## Metabolites identified in mouse placenta from wild-type pregnancies during 13C-glucose infusion

Pregnant wild-type mice between embryonic days 10.5 and 18.5 were anaesthetised and infused with 13C-labelled glucose through a tail vein. Single conceptuses were removed before and at several times during the infusion, and their placentas were dissected and extracted in cold methanol–water. The polar metabolites were then profiled by hydrophilic-interaction liquid chromatography–mass spectrometry.

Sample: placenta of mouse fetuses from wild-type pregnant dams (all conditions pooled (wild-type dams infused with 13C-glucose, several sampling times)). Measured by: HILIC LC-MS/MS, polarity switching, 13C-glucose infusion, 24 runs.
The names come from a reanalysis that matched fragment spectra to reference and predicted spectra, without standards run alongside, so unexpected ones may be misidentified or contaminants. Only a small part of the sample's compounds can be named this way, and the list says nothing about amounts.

Arginine: seen in 24 of 24 runs; CDP-choline: seen in 24 of 24 runs; Ergothioneine: seen in 24 of 24 runs; Histidine: seen in 24 of 24 runs; Homoarginine: seen in 24 of 24 runs; Methionine: seen in 24 of 24 runs; N-Methyllysine: seen in 24 of 24 runs; Pantothenic acid: seen in 24 of 24 runs; Phenylalanine: seen in 24 of 24 runs; S-Adenosylmethionine: seen in 24 of 24 runs; 5'-Methylthioadenosine: seen in 23 of 24 runs; Glutamine: seen in 23 of 24 runs.
Phosphocholine: seen in 23 of 24 runs; Tyrosine: seen in 23 of 24 runs; Glutamic acid: seen in 22 of 24 runs; Kynurenine: seen in 21 of 24 runs; Glycerophosphocholine: seen in 19 of 24 runs; gamma-Glutamylglutamic acid: seen in 18 of 24 runs; N1-Methyl-2-pyridone-5-carboxamide: seen in 16 of 24 runs; Citrulline: seen in 15 of 24 runs; Creatine: seen in 12 of 24 runs; Proline: seen in 10 of 24 runs; N-Glycolylneuraminic acid: seen in 9 of 24 runs; Argininosuccinic acid: seen in 8 of 24 runs.
N-Monomethylarginine: seen in 8 of 24 runs; N-Acetylputrescine: seen in 7 of 24 runs; N1-Acetylspermidine: seen in 5 of 24 runs; N-Acetylneuraminic acid: seen in 4 of 24 runs; Aspartic acid: seen in 3 of 24 runs; Dihydrobiopterin: seen in 3 of 24 runs; UDP: seen in 3 of 24 runs; CAR 2:0: seen in 2 of 24 runs; Guanine: seen in 2 of 24 runs.

Most of the compounds are amino acids together with intermediates of choline and one-carbon metabolism, such as CDP-choline, phosphocholine, glycerophosphocholine, S-adenosylmethionine and 5'-methylthioadenosine. Ergothioneine is taken up from the diet, so in this tissue it probably reflects maternal supply. The placenta carries maternal blood and decidua, so some metabolites may come from the mother and not the fetus. The runs are several conceptuses taken from each dam at successive times, so they represent fewer independent pregnancies than their number suggests.